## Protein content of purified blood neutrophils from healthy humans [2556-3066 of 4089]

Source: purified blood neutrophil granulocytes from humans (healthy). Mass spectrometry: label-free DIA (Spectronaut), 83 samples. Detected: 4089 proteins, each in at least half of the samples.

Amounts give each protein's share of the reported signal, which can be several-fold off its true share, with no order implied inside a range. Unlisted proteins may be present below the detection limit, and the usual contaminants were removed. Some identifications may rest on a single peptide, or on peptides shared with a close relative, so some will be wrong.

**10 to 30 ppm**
- ABCD3 (ATP-binding cassette sub-family D member 3)
- ACAD9 (Complex I assembly factor ACAD9, mitochondrial)
- ACOT13 (Acyl-coenzyme A thioesterase 13)
- AKAP13 (A-kinase anchor protein 13)
- ANKHD1 (Ankyrin repeat and KH domain-containing protein 1)
- APIP (Methylthioribulose-1-phosphate dehydratase)
- ARGLU1 (Arginine and glutamate-rich protein 1)
- ATE1 (Arginyl-tRNA--protein transferase 1)
- ATP11A (Phospholipid-transporting ATPase IH)
- ATP2B1 (Plasma membrane calcium-transporting ATPase 1)
- CAMKK2 (Calcium/calmodulin-dependent protein kinase kinase 2)
- CARD6 (Caspase recruitment domain-containing protein 6)
- CARS2 (Probable cysteine--tRNA ligase, mitochondrial)
- CBX5 (Chromobox protein homolog 5)
- CDC5L (Cell division cycle 5-like protein)
- CDK5RAP3 (CDK5 regulatory subunit-associated protein 3)
- CEACAM4 (Cell adhesion molecule CEACAM4)
- CEPT1 (Choline/ethanolaminephosphotransferase 1)
- CHMP4A (Charged multivesicular body protein 4a)
- CKAP5 (Cytoskeleton-associated protein 5)
- CLPTM1 (Putative lipid scramblase CLPTM1)
- CNP (2',3'-cyclic-nucleotide 3'-phosphodiesterase)
- CP (Ceruloplasmin)
- DHCR7 (7-dehydrocholesterol reductase)
- DIP2B (Disco-interacting protein 2 homolog B)
- DNASE1 (Deoxyribonuclease-1)
- DOK1 (Docking protein 1)
- EIF3G (Eukaryotic translation initiation factor 3 subunit G)
- EIF3M (Eukaryotic translation initiation factor 3 subunit M)
- ERGIC1 (Endoplasmic reticulum-Golgi intermediate compartment protein 1)
- FAF2 (FAS-associated factor 2)
- FAM98B (Protein FAM98B)
- FKBP15 (FK506-binding protein 15)
- FLYWCH2 (FLYWCH family member 2)
- GALK1 (Galactokinase)
- GBF1 (Golgi-specific brefeldin A-resistance guanine nucleotide exchange factor 1)
- GFPT1 (Glutamine--fructose-6-phosphate aminotransferase [isomerizing] 1)
- GLRX3 (Glutaredoxin-3)
- GMPR2 (GMP reductase 2)
- GOLGA2 (Golgin subfamily A member 2)
- GPR84 (G-protein coupled receptor 84)
- GSKIP (GSK3B-interacting protein)
- GSPT1 (Eukaryotic peptide chain release factor GTP-binding subunit ERF3A)
- GTPBP1 (GTP-binding protein 1)
- HADH (Hydroxyacyl-coenzyme A dehydrogenase, mitochondrial)
- HAPLN1 (Hyaluronan and proteoglycan link protein 1)
- HEBP1 (Heme-binding protein 1)
- HINT3 (Adenosine 5'-monophosphoramidase HINT3)
- HRH4 (Histamine H4 receptor)
- ICAM1 (Intercellular adhesion molecule 1)
- IFT27 (Intraflagellar transport protein 27 homolog)
- IGHG4 (Immunoglobulin heavy constant gamma 4)
- IMPA2 (Inositol monophosphatase 2)
- INPP4A (Inositol polyphosphate-4-phosphatase type I A)
- IPO11 (Importin-11)
- IRF3 (Interferon regulatory factor 3)
- ITM2B (Integral membrane protein 2B)
- ITPK1 (Inositol-tetrakisphosphate 1-kinase)
- LRMDA (Leucine-rich melanocyte differentiation-associated protein)
- LRRC37A2/LRRC37A3 (Leucine-rich repeat-containing protein 37A2)
- MAST3 (Microtubule-associated serine/threonine-protein kinase 3)
- MAT2A (S-adenosylmethionine synthase isoform type-2)
- MAVS (Mitochondrial antiviral-signaling protein)
- MAX (Protein max)
- MBD2 (Methyl-CpG-binding domain protein 2)
- MFSD1 (Lysosomal dipeptide transporter MFSD1)
- MLEC (Malectin)
- MON1B (Vacuolar fusion protein MON1 homolog B)
- MOV10 (Helicase MOV-10)
- MTMR14 (Phosphatidylinositol-3,5-bisphosphate 3-phosphatase MTMR14)
- MYBBP1A (Myb-binding protein 1A)
- NASP (Nuclear autoantigenic sperm protein)
- NAT1 (Arylamine N-acetyltransferase 1)
- NDUFB1 (NADH dehydrogenase [ubiquinone] 1 beta subcomplex subunit 1)
- NIBAN3 (Protein Niban 3)
- NPEPL1 (Probable aminopeptidase NPEPL1)
- NUDCD2 (NudC domain-containing protein 2)
- NUP58 (Nucleoporin p58/p45)
- OSBPL11 (Oxysterol-binding protein-related protein 11)
- OSBPL2 (Oxysterol-binding protein-related protein 2)
- PARP10 (Protein mono-ADP-ribosyltransferase PARP10)
- PCTP (Phosphatidylcholine transfer protein)
- PEX11B (Peroxisomal membrane protein 11B)
- PHC2 (Polyhomeotic-like protein 2)
- POLR2C (DNA-directed RNA polymerase II subunit RPB3)
- PPIG (Peptidyl-prolyl cis-trans isomerase G)
- PPIL1 (Peptidyl-prolyl cis-trans isomerase-like 1)
- PPP1R12C (Protein phosphatase 1 regulatory subunit 12C)
- PRAF2 (PRA1 family protein 2)
- PRMT5 (Protein arginine N-methyltransferase 5)
- PRPF6 (Pre-mRNA-processing factor 6)
- PRUNE2 (Protein prune homolog 2)
- PSMD10 (26S proteasome non-ATPase regulatory subunit 10)
- PTPN22 (Tyrosine-protein phosphatase non-receptor type 22)
- RAB13 (Ras-related protein Rab-13)
- RAB29 (Ras-related protein Rab-7L1)
- RABGGTA (Geranylgeranyl transferase type-2 subunit alpha)
- RENBP (N-acylglucosamine 2-epimerase)
- RIPK2 (Receptor-interacting serine/threonine-protein kinase 2)
- RIT1 (GTP-binding protein Rit1)
- RNF13 (E3 ubiquitin-protein ligase RNF13)
- RNF149 (E3 ubiquitin-protein ligase RNF149)
- RPRD1B (Regulation of nuclear pre-mRNA domain-containing protein 1B)
- RPTOR (Regulatory-associated protein of mTOR)
- SAMD9 (Sterile alpha motif domain-containing protein 9)
- SEC24B (Protein transport protein Sec24B)
- SEC62 (Translocation protein SEC62)
- SHC1 (SHC-transforming protein 1)
- SHMT1 (Serine hydroxymethyltransferase, cytosolic)
- SIRPB1 (Signal-regulatory protein beta-1)
- SLC44A1 (Choline transporter-like protein 1)
- SMARCA2 (SWI/SNF-related matrix-associated actin-dependent regulator of chromatin subfamily A member 2)
- SPATA13 (Spermatogenesis-associated protein 13)
- SRP68 (Signal recognition particle subunit SRP68)
- STX5 (Syntaxin-5)
- SYNJ1 (Synaptojanin-1)
- TBK1 (Serine/threonine-protein kinase TBK1)
- THOP1 (Thimet oligopeptidase)
- TMEM198 (Transmembrane protein 198)
- TNFRSF10C (Tumor necrosis factor receptor superfamily member 10C)
- TOMM22 (Mitochondrial import receptor subunit TOM22 homolog)
- UBA2 (SUMO-activating enzyme subunit 2)
- UBA5 (Ubiquitin-like modifier-activating enzyme 5)
- UBAP2L (Ubiquitin-associated protein 2-like)
- UBE2H (Ubiquitin-conjugating enzyme E2 H)
- UBXN1 (UBX domain-containing protein 1)
- UNC45A (Protein unc-45 homolog A)
- VAPB (Vesicle-associated membrane protein-associated protein B/C)
- VCPIP1 (Deubiquitinating protein VCPIP1)
- WDR11 (WD repeat-containing protein 11)
- XIRP2 (Xin actin-binding repeat-containing protein 2)
- ZFPL1 (Zinc finger protein-like 1)

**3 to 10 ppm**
- ABCB10 (ATP-binding cassette sub-family B member 10, mitochondrial)
- ABCF3 (ATP-binding cassette sub-family F member 3)
- ACADS (Short-chain specific acyl-CoA dehydrogenase, mitochondrial)
- ACBD3 (Golgi resident protein GCP60)
- ACSS2 (Acetyl-coenzyme A synthetase, cytoplasmic)
- ACTR10 (Actin-related protein 10)
- ACYP1 (Acylphosphatase-1)
- ADAP1 (Arf-GAP with dual PH domain-containing protein 1)
- ADGRE2 (Adhesion G protein-coupled receptor E2)
- ADRM1 (Proteasomal ubiquitin receptor ADRM1)
- AHCTF1 (Protein ELYS)
- AIFM1 (Apoptosis-inducing factor 1, mitochondrial)
- AKAP10 (A-kinase anchor protein 10, mitochondrial)
- ALDH3A2 (Aldehyde dehydrogenase family 3 member A2)
- ALG3 (Dol-P-Man:Man(5)GlcNAc(2)-PP-Dol alpha-1,3-mannosyltransferase)
- AP4S1 (AP-4 complex subunit sigma-1)
- AP5B1 (AP-5 complex subunit beta-1)
- ARFGAP2 (ADP-ribosylation factor GTPase-activating protein 2)
- ARFGEF2 (Brefeldin A-inhibited guanine nucleotide-exchange protein 2)
- ARHGAP15 (Rho GTPase-activating protein 15)
- ARHGEF18 (Rho guanine nucleotide exchange factor 18)
- ARL2 (ADP-ribosylation factor-like protein 2)
- ARMH3 (Armadillo-like helical domain-containing protein 3)
- ARSA (Arylsulfatase A)
- ASMTL (Probable bifunctional dTTP/UTP pyrophosphatase/methyltransferase protein)
- ASNS (Asparagine synthetase [glutamine-hydrolyzing])
- ATP13A1 (Endoplasmic reticulum transmembrane helix translocase)
- ATXN3 (Ataxin-3)
- BCLAF1 (Bcl-2-associated transcription factor 1)
- BICD2 (Protein bicaudal D homolog 2)
- BRCC3 (Lys-63-specific deubiquitinase BRCC36)
- BRD4 (Bromodomain-containing protein 4)
- BUD31 (Protein BUD31 homolog)
- C2CD2L (Phospholipid transfer protein C2CD2L)
- C6orf132 (Uncharacterized protein C6orf132)
- CAPRIN1 (Caprin-1)
- CCDC126 (Coiled-coil domain-containing protein 126)
- CCM2 (Cerebral cavernous malformations 2 protein)
- CCS (Copper chaperone for superoxide dismutase)
- CD2BP2 (CD2 antigen cytoplasmic tail-binding protein 2)
- CD33 (Myeloid cell surface antigen CD33)
- CD46 (Membrane cofactor protein)
- CEBPB (CCAAT/enhancer-binding protein beta)
- CEP164 (Centrosomal protein of 164 kDa)
- CEP170 (Centrosomal protein of 170 kDa)
- CFAP20 (Cilia- and flagella-associated protein 20)
- CFAP221 (Cilia- and flagella-associated protein 221)
- CHAMP1 (Chromosome alignment-maintaining phosphoprotein 1)
- CHCHD3 (MICOS complex subunit MIC19)
- CHID1 (Chitinase domain-containing protein 1)
- CHORDC1 (Cysteine and histidine-rich domain-containing protein 1)
- CIT (Citron Rho-interacting kinase)
- CKAP4 (Cytoskeleton-associated protein 4)
- CLIC4 (Chloride intracellular channel protein 4)
- CLIP1 (CAP-Gly domain-containing linker protein 1)
- CLSTN1 (Calsyntenin-1)
- CNPY3 (Protein canopy homolog 3)
- COMMD4 (COMM domain-containing protein 4)
- COMMD5 (COMM domain-containing protein 5)
- COMMD9 (COMM domain-containing protein 9)
- COX5A (Cytochrome c oxidase subunit 5A, mitochondrial)
- CRADD (Death domain-containing protein CRADD)
- CRYL1 (Lambda-crystallin homolog)
- CRYZ (Quinone oxidoreductase)
- CSNK1A1 (Casein kinase I isoform alpha)
- CTBP2 (C-terminal-binding protein 2)
- CTDSP1 (Carboxy-terminal domain RNA polymerase II polypeptide A small phosphatase 1)
- CTSH (Pro-cathepsin H)
- CUL4A (Cullin-4A)
- CWC22 (Pre-mRNA-splicing factor CWC22 homolog)
- CYB5R4 (Cytochrome b5 reductase 4)
- CYLD (Ubiquitin carboxyl-terminal hydrolase CYLD)
- DAGLB (Diacylglycerol lipase-beta)
- DCK (Deoxycytidine kinase)
- DDX23 (Probable ATP-dependent RNA helicase DDX23)
- DHX8 (ATP-dependent RNA helicase DHX8)
- DIABLO (Diablo IAP-binding mitochondrial protein)
- DNAJA1 (DnaJ homolog subfamily A member 1)
- DNAJB6 (DnaJ homolog subfamily B member 6)
- DNAJC7 (DnaJ homolog subfamily C member 7)
- DNPEP (Aspartyl aminopeptidase)
- DOP1B (Protein DOP1B)
- DPF2 (Zinc finger protein ubi-d4)
- DPP9 (Dipeptidyl peptidase 9)
- DTX3L (E3 ubiquitin-protein ligase DTX3L)
- DYNC1I2 (Cytoplasmic dynein 1 intermediate chain 2)
- EBF2 (Transcription factor COE2)
- EFL1 (Elongation factor-like GTPase 1)
- EGLN1 (Egl nine homolog 1)
- EIF1 (Eukaryotic translation initiation factor 1)
- EIF3J (Eukaryotic translation initiation factor 3 subunit J)
- EIF4E3 (Eukaryotic translation initiation factor 4E type 3)
- EIF4G1 (Eukaryotic translation initiation factor 4 gamma 1)
- EIF5B (Eukaryotic translation initiation factor 5B)
- ELMOD2 (ELMO domain-containing protein 2)
- ELOC (Elongin-C)
- ELOVL5 (Very long chain fatty acid elongase 5)
- EML3 (Echinoderm microtubule-associated protein-like 3)
- EPB41 (Protein 4.1)
- EPN1 (Epsin-1)
- ERCC6L (DNA excision repair protein ERCC-6-like)
- ERGIC2 (Endoplasmic reticulum-Golgi intermediate compartment protein 2)
- EXOC1 (Exocyst complex component 1)
- EXOC5 (Exocyst complex component 5)
- EXOC6 (Exocyst complex component 6)
- EXOC7 (Exocyst complex component 7)
- EXOC8 (Exocyst complex component 8)
- FAF1 (FAS-associated factor 1)
- FAM111B (Serine protease FAM111B)
- FAM120A (Constitutive coactivator of PPAR-gamma-like protein 1)
- FGD4 (FYVE, RhoGEF and PH domain-containing protein 4)
- FIBP (Acidic fibroblast growth factor intracellular-binding protein)
- FKBP4 (Peptidyl-prolyl cis-trans isomerase FKBP4)
- FLI1 (Friend leukemia integration 1 transcription factor)
- FRMD8 (FERM domain-containing protein 8)
- FRYL (Protein furry homolog-like)
- FTO (Alpha-ketoglutarate-dependent dioxygenase FTO)
- FXR2 (RNA-binding protein FXR2)
- G3BP1 (Ras GTPase-activating protein-binding protein 1)
- GAA (Lysosomal alpha-glucosidase)
- GABPA (GA-binding protein alpha chain)
- GALE (UDP-glucose 4-epimerase)
- GBP5 (Guanylate-binding protein 5)
- GCDH (Glutaryl-CoA dehydrogenase, mitochondrial)
- GCLC (Glutamate--cysteine ligase catalytic subunit)
- GDAP2 (Ganglioside-induced differentiation-associated protein 2)
- GGPS1 (Geranylgeranyl pyrophosphate synthase)
- GID8 (Glucose-induced degradation protein 8 homolog)
- GMDS (GDP-mannose 4,6 dehydratase)
- GMEB2 (Glucocorticoid modulatory element-binding protein 2)
- GON7 (EKC/KEOPS complex subunit GON7)
- GPD1L (Glycerol-3-phosphate dehydrogenase 1-like protein)
- GRIPAP1 (GRIP1-associated protein 1)
- GRPEL1 (GrpE protein homolog 1, mitochondrial)
- GSK3A (Glycogen synthase kinase-3 alpha)
- GSTM2 (Glutathione S-transferase Mu 2)
- GTF2F1 (General transcription factor IIF subunit 1)
- H1-3 (Histone H1.3)
- HAT1 (Histone acetyltransferase type B catalytic subunit)
- HDHD5 (Haloacid dehalogenase-like hydrolase domain-containing 5)
- HGSNAT (Heparan-alpha-glucosaminide N-acetyltransferase)
- HIBADH (3-hydroxyisobutyrate dehydrogenase, mitochondrial)
- HIBCH (3-hydroxyisobutyryl-CoA hydrolase, mitochondrial)
- HMOX2 (Heme oxygenase 2)
- HNRNPA3 (Heterogeneous nuclear ribonucleoprotein A3)
- HRG (Histidine-rich glycoprotein)
- IFIT3 (Interferon-induced protein with tetratricopeptide repeats 3)
- IFT80 (Intraflagellar transport protein 80 homolog)
- IGBP1 (Immunoglobulin-binding protein 1)
- IK (Protein Red)
- IL1RN (Interleukin-1 receptor antagonist protein)
- ILKAP (Integrin-linked kinase-associated serine/threonine phosphatase 2C)
- INPPL1 (Phosphatidylinositol 3,4,5-trisphosphate 5-phosphatase 2)
- INTS9 (Integrator complex subunit 9)
- IPO4 (Importin-4)
- IPO7 (Importin-7)
- IPO9 (Importin-9)
- IRAK3 (Interleukin-1 receptor-associated kinase 3)
- ISG15 (Ubiquitin-like protein ISG15)
- ISOC2 (Isochorismatase domain-containing protein 2)
- ITPR2 (Inositol 1,4,5-trisphosphate-gated calcium channel ITPR2)
- IWS1 (Protein IWS1 homolog)
- JMJD6 (Bifunctional arginine demethylase and lysyl-hydroxylase JMJD6)
- KDM2A (Lysine-specific demethylase 2A)
- KLHL2 (Kelch-like protein 2)
- KPNA4 (Importin subunit alpha-3)
- LACTB2 (Endoribonuclease LACTB2)
- LAMB1 (Laminin subunit beta-1)
- LGALS9B/LGALS9C (Galectin-9B)
- LRBA (Lipopolysaccharide-responsive and beige-like anchor protein)
- LRCH3 (DISP complex protein LRCH3)
- LYPLAL1 (Lysophospholipase-like protein 1)
- LYST (Lysosomal-trafficking regulator)
- MAGT1 (Dolichyl-diphosphooligosaccharide--protein glycosyltransferase subunit MAGT1)
- MAP3K2 (Mitogen-activated protein kinase kinase kinase 2)
- MAP4 (Microtubule-associated protein 4)
- MAP4K4 (Mitogen-activated protein kinase kinase kinase kinase 4)
- MARK3 (MAP/microtubule affinity-regulating kinase 3)
- MED1 (Mediator of RNA polymerase II transcription subunit 1)
- MESD (LRP chaperone MESD)
- MGAT1 (Alpha-1,3-mannosyl-glycoprotein 2-beta-N-acetylglucosaminyltransferase)
- MICALL1 (MICAL-like protein 1)
- MICU2 (Calcium uptake protein 2, mitochondrial)
- MIR22HG (Putative uncharacterized protein encoded by MIR22HG)
- MMS19 (MMS19 nucleotide excision repair protein homolog)
- MORC3 (MORC family CW-type zinc finger protein 3)
- MPEG1 (Macrophage-expressed gene 1 protein)
- MRPL12 (Large ribosomal subunit protein bL12m)
- MSRB3 (Methionine-R-sulfoxide reductase B3)
- MTARC1 (Mitochondrial amidoxime-reducing component 1)
- MYD88 (Myeloid differentiation primary response protein MyD88)
- MYG1 (MYG1 exonuclease)
- MYO1C (Unconventional myosin-Ic)
- NAA15 (N-alpha-acetyltransferase 15, NatA auxiliary subunit)
- NCBP1 (Nuclear cap-binding protein subunit 1)
- NCEH1 (Neutral cholesterol ester hydrolase 1)
- NCK2 (Cytoplasmic protein NCK2)
- NCOA4 (Nuclear receptor coactivator 4)
- NDRG3 (Protein NDRG3)
- NDUFA2 (NADH dehydrogenase [ubiquinone] 1 alpha subcomplex subunit 2)
- NDUFB9 (NADH dehydrogenase [ubiquinone] 1 beta subcomplex subunit 9)
- NEDD4 (E3 ubiquitin-protein ligase NEDD4)
- NHLRC3 (NHL repeat-containing protein 3)
- NINJ1 (Ninjurin-1)
- NMNAT1 (Nicotinamide/nicotinic acid mononucleotide adenylyltransferase 1)
- NNT (NAD(P) transhydrogenase, mitochondrial)
- NOP10 (H/ACA ribonucleoprotein complex subunit 3)
- NRAS (GTPase NRas)
- NSDHL (Sterol-4-alpha-carboxylate 3-dehydrogenase, decarboxylating)
- NT5DC1 (5'-nucleotidase domain-containing protein 1)
- NUP133 (Nuclear pore complex protein Nup133)
- NUP153 (Nuclear pore complex protein Nup153)
- NUP160 (Nuclear pore complex protein Nup160)
- NUP43 (Nucleoporin Nup43)
- NUP54 (Nucleoporin p54)
- OSBP (Oxysterol-binding protein 1)
- OTC (Ornithine transcarbamylase, mitochondrial)
- PAPOLA (Poly(A) polymerase alpha)
- PAPSS1 (Bifunctional 3'-phosphoadenosine 5'-phosphosulfate synthase 1)
- PATL1 (Protein PAT1 homolog 1)
- PBRM1 (Protein polybromo-1)
- PBXIP1 (Pre-B-cell leukemia transcription factor-interacting protein 1)
- PCIF1 (mRNA (2'-O-methyladenosine-N(6)-)-methyltransferase)
- PCNX3 (Pecanex-like protein 3)
- PCYT1A (Choline-phosphate cytidylyltransferase A)
- PDAP1 (28 kDa heat- and acid-stable phosphoprotein)
- PDHX (Pyruvate dehydrogenase protein X component, mitochondrial)
- PDPK1 (3-phosphoinositide-dependent protein kinase 1)
- PDZD8 (PDZ domain-containing protein 8)
- PELO (Protein pelota homolog)
- PELP1 (Proline-, glutamic acid- and leucine-rich protein 1)
- PFDN5 (Prefoldin subunit 5)
- PGM3 (Phosphoacetylglucosamine mutase)
- PHF5A (PHD finger-like domain-containing protein 5A)
- PICK1 (PRKCA-binding protein)
- PIK3CG (Phosphatidylinositol 4,5-bisphosphate 3-kinase catalytic subunit gamma isoform)
- PIK3R1 (Phosphatidylinositol 3-kinase regulatory subunit alpha)
- PILRA (Paired immunoglobulin-like type 2 receptor alpha)
- PITPNA (Phosphatidylinositol transfer protein alpha isoform)
- PITPNM1 (Membrane-associated phosphatidylinositol transfer protein 1)
- PLCXD2 (PI-PLC X domain-containing protein 2)
- PMVK (Phosphomevalonate kinase)
- PPME1 (Protein phosphatase methylesterase 1)
- PPP2R5D (Serine/threonine-protein phosphatase 2A 56 kDa regulatory subunit delta isoform)
- PPP3R1 (Calcineurin subunit B type 1)
- PRDX4 (Peroxiredoxin-4)
- PRPF38A (Pre-mRNA-splicing factor 38A)
- PRPF38B (Pre-mRNA-splicing factor 38B)
- PRPF4 (U4/U6 small nuclear ribonucleoprotein Prp4)
- PRR11 (Proline-rich protein 11)
- PRR14 (Proline-rich protein 14)
- PSIP1 (PC4 and SFRS1-interacting protein)
- PURA (Transcriptional activator protein Pur-alpha)
- PUS1 (Pseudouridylate synthase 1 homolog)
- RAB37 (Ras-related protein Rab-37)
- RAB3GAP1 (Rab3 GTPase-activating protein catalytic subunit)
- RAE1 (mRNA export factor RAE1)
- RANBP2 (E3 SUMO-protein ligase RanBP2)
- RANGAP1 (Ran GTPase-activating protein 1)
- RAP1GAP2 (Rap1 GTPase-activating protein 2)
- RAPGEF2 (Rap guanine nucleotide exchange factor 2)
- RASA2 (Ras GTPase-activating protein 2)
- RBKS (Ribokinase)
- RBM12 (RNA-binding protein 12)
- RBM12B (RNA-binding protein 12B)
- RBM42 (RNA-binding protein 42)
- RCE1 (CAAX prenyl protease 2)
- RDH14 (Retinol dehydrogenase 14)
- RIMOC1 (RAB7A-interacting MON1-CCZ1 complex subunit 1)
- RIPK1 (Receptor-interacting serine/threonine-protein kinase 1)
- RNF40 (E3 ubiquitin-protein ligase BRE1B)
- ROCK2 (Rho-associated protein kinase 2)
- RPL21 (Large ribosomal subunit protein eL21)
- RPL36A (Large ribosomal subunit protein eL42)
- RPL9 (Large ribosomal subunit protein uL6)
- RXRA (Retinoic acid receptor RXR-alpha)
- SAE1 (SUMO-activating enzyme subunit 1)
- SALL4 (Sal-like protein 4)
- SAMSN1 (SAM domain-containing protein SAMSN-1)
- SART3 (Spliceosome associated factor 3, U4/U6 recycling protein)
- SBF1 (Myotubularin-related protein 5)
- SCAMP3 (Secretory carrier-associated membrane protein 3)
- SCFD2 (Sec1 family domain-containing protein 2)
- SCRN1 (Secernin-1)
- SDF2L1 (Stromal cell-derived factor 2-like protein 1)
- SDHA (Succinate dehydrogenase [ubiquinone] flavoprotein subunit, mitochondrial)
- SEC16A (Protein transport protein Sec16A)
- SEC23IP (SEC23-interacting protein)
- SELENOH (Selenoprotein H)
- SELPLG (P-selectin glycoprotein ligand 1)
- SEMA4C (Semaphorin-4C)
- SHMT2 (Serine hydroxymethyltransferase, mitochondrial)
- SIN3A (Paired amphipathic helix protein Sin3a)
- SKIC8 (Superkiller complex protein 8)
- SLC12A9 (Solute carrier family 12 member 9)
- SLC25A27 (Mitochondrial uncoupling protein 4)
- SLC25A6 (ADP/ATP translocase 3)
- SLC27A3 (Long-chain fatty acid transport protein 3)
- SLC30A7 (Zinc transporter 7)
- SLC66A3 (Solute carrier family 66 member 3)
- SLC8B1 (Mitochondrial sodium/calcium exchanger protein)
- SMARCE1 (SWI/SNF-related matrix-associated actin-dependent regulator of chromatin subfamily E member 1)
- SMC2 (Structural maintenance of chromosomes protein 2)
- SMG9 (Nonsense-mediated mRNA decay factor SMG9)
- SMUG1 (Single-strand selective monofunctional uracil DNA glycosylase)
- SNF8 (Vacuolar-sorting protein SNF8)
- SNRNP40 (U5 small nuclear ribonucleoprotein 40 kDa protein)
- SNX15 (Sorting nexin-15)
- SPNS1 (Protein spinster homolog 1)
- SPTLC1 (Serine palmitoyltransferase 1)
- SREBF2 (Sterol regulatory element-binding protein 2)
- SRP72 (Signal recognition particle subunit SRP72)
- SRPK1 (SRSF protein kinase 1)
- SSU72 (RNA polymerase II subunit A C-terminal domain phosphatase SSU72)
- STAM (Signal transducing adapter molecule 1)
- STAT2 (Signal transducer and activator of transcription 2)
- STAT6 (Signal transducer and activator of transcription 6)
- STK11IP (Serine/threonine-protein kinase 11-interacting protein)
- STX12 (Syntaxin-12)
- STX4 (Syntaxin-4)
- SWAP70 (Switch-associated protein 70)
- SYF2 (Pre-mRNA-splicing factor SYF2)
- SYMPK (Symplekin)
- TACC3 (Transforming acidic coiled-coil-containing protein 3)
- TBC1D9B (TBC1 domain family member 9B)
- TBCC (Tubulin-specific chaperone C)
- TCEA1 (Transcription elongation factor A protein 1)
- TCEAL3 (Transcription elongation factor A protein-like 3)
- TESC (Calcineurin B homologous protein 3)
- TGFBRAP1 (Transforming growth factor-beta receptor-associated protein 1)
- THAP11 (THAP domain-containing protein 11)
- THEM6 (Protein THEM6)
- THUMPD1 (THUMP domain-containing protein 1)
- TIAL1 (Nucleolysin TIAR)
- TIGAR (Fructose-2,6-bisphosphatase TIGAR)
- TLR8 (Toll-like receptor 8)
- TM9SF4 (Transmembrane 9 superfamily member 4)
- TMEM126A (Transmembrane protein 126A)
- TMEM97 (Sigma intracellular receptor 2)
- TMPPE (Transmembrane protein with metallophosphoesterase domain)
- TOMM34 (Mitochondrial import receptor subunit TOM34)
- TPM4 (Tropomyosin alpha-4 chain)
- TPRKB (EKC/KEOPS complex subunit TPRKB)
- TRIM28 (Transcription intermediary factor 1-beta)
- TRIP13 (Pachytene checkpoint protein 2 homolog)
- TRIR (Telomerase RNA component interacting RNase)
- TRNT1 (CCA tRNA nucleotidyltransferase 1, mitochondrial)
- TRPV2 (Transient receptor potential cation channel subfamily V member 2)
- TTC27 (Tetratricopeptide repeat protein 27)
- TUBB6 (Tubulin beta-6 chain)
- TUBGCP2 (Gamma-tubulin complex component 2)
- UBE2L6 (Ubiquitin/ISG15-conjugating enzyme E2 L6)
- UBE3C (Ubiquitin-protein ligase E3C)
- UBE4A (Ubiquitin conjugation factor E4 A)
- UBXN2B (UBX domain-containing protein 2B)
- UCHL5 (Ubiquitin carboxyl-terminal hydrolase isozyme L5)
- UPF2 (Regulator of nonsense transcripts 2)
- UPP1 (Uridine phosphorylase 1)
- UQCRB (Cytochrome b-c1 complex subunit 7)
- USP14 (Ubiquitin carboxyl-terminal hydrolase 14)
- UTRN (Utrophin)
- VAC14 (Protein VAC14 homolog)
- VPS13D (Intermembrane lipid transfer protein VPS13D)
- VPS37B (Vacuolar protein sorting-associated protein 37B)
- VRK3 (Serine/threonine-protein kinase VRK3)
- WDR18 (WD repeat-containing protein 18)
- WDR26 (WD repeat-containing protein 26)
- WDR44 (WD repeat-containing protein 44)
- WDR77 (Methylosome protein WDR77)
- WNK1 (Serine/threonine-protein kinase WNK1)
- XAGE1A (X antigen family member 1)
- YIF1B (Protein YIF1B)
- YJU2 (Splicing factor YJU2)
- ZBED1 (E3 SUMO-protein ligase ZBED1)
- ZBTB42 (Zinc finger and BTB domain-containing protein 42)
- ZDHHC18 (Palmitoyltransferase ZDHHC18)
- ZFYVE16 (Zinc finger FYVE domain-containing protein 16)
- ZHX2 (Zinc fingers and homeoboxes protein 2)
- ZW10 (Centromere/kinetochore protein zw10 homolog)